Title: Cnpy3, Protein canopy homolog 3, Rattus norvegicus

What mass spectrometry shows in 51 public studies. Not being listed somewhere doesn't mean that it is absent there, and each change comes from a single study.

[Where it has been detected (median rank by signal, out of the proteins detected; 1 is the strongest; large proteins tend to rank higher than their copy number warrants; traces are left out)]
R28 cells  #260 of 4200 (1 study)
glomerulus  #720 of 6200 (1 study)
RCS cells  #760 of 3400 (1 study)
INS-1E cells  #1000 of 6300 (2 studies, 690 to 1400)
spinal cord  #1200 of 6700 (2 studies, 730 to 1700)
bone marrow mesenchymal stromal cells  #1600 of 7300 (1 study)
cerebellar white matter  #1500 of 4900 (1 study)
INS-1 cells  #1500 of 5000 (1 study)
kidney tubules  #1700 of 5900 (1 study)
nucleus accumbens  #1700 of 5900 (2 studies, 1100 to 2400)
cultured neuronal cells  #1800 of 6300 (1 study)
visual cortex  #1000 of 1900 (1 study)
neurointermediate lobe of pituitary  #2200 of 7400 (2 studies, 1900 to 2600)
oligodendrocyte precursor cells  #1500 of 3400 (1 study)
kidney  #2400 of 7300 (3 studies, 1800 to 4300)
NR8383 cells  #2200 of 6000 (1 study)
lung  #2500 of 7600 (2 studies, 2200 to 2700)
submandibular gland  #1900 of 4700 (1 study)
PC12 cells  #1700 of 3700 (2 studies, 1300 to 2200)
trigeminal ganglion  #2000 of 4800 (1 study)
liver  #1900 of 4100 (5 studies, 1100 to 3100)
cerebellum molecular layer  #2100 of 5100 (1 study)
prostate  #1800 of 3900 (1 study)
medial prefrontal cortex  #2000 of 4500 (1 study)
testis  #2200 of 5600 (1 study)
astrocytes  #1900 of 3700 (1 study)
atrial cardiomyocytes  #2100 of 4400 (1 study)
heart primordium  #2700 of 7200 (1 study)
primitive heart tube  #2700 of 7100 (1 study)
cardiomyocytes  #2300 of 4700 (2 studies, 1300 to 3200)
skeletal muscle  #2000 of 3400 (1 study)
frontal cortex  #2600 of 5800 (2 studies, 2000 to 3200)
cortical neurons  #2500 of 4700 (1 study)
heart left ventricle  #2300 of 3400 (1 study)
hippocampus  #3000 of 5600 (5 studies, 2500 to 3600)
cerebral cortex  #2600 of 3900 (1 study)
left atrium  #3500 of 5600 (1 study)
heart  #4100 of 6500 (2 studies, 4000 to 4300)

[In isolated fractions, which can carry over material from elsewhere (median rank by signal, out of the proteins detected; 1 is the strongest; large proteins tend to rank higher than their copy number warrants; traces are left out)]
INS-1E cells, membranes  #650 of 9300 (1 study)

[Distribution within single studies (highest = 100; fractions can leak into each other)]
fractions of INS-1E cells: membranes 100, whole 41, nucleus 15, cytoplasm 1

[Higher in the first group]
colonic epithelial cells isolated from male Wistar Munich rats; bile acid diet (1% w/w, 10 days) vs control diet: 1.5-fold (n=5)

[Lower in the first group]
rat INS-1E insulinoma cells; thapsigargin 200 nM (16 h) vs untreated: 2.3-fold (n=2)
rat INS-1E insulinoma cells; thapsigargin 200 nM (24 h) vs untreated: 2.5-fold (n=2)

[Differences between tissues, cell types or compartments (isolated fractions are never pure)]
femoral bone tissue of rats; defect callus with scaffold vs contralateral bone, diabetic rats, 21 days: 1.7-fold higher (n=4)
Rattus norvegicus INS-1E cells; cytoplasm vs total lysate: 33-fold lower (n=3)
Rattus norvegicus INS-1E cells; membrane fraction vs total lysate: 2-fold higher (n=3)
Rattus norvegicus INS-1E cells; nucleus vs total lysate: 2.9-fold lower (n=3)